## SLC25A24, Uncharacterized protein, Canis lupus

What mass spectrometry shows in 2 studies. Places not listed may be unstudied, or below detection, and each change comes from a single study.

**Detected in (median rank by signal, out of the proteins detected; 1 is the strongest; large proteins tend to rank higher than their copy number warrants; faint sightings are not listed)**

endothelial colony-forming cells — #590 of 7200 (1 study)
MDCK cells (Canis lupus familiaris with Influenza A virus) — #610 of 1300 (1 study)
SI-6 cells (Canis lupus familiaris with Influenza A virus) — #650 of 1300 (1 study)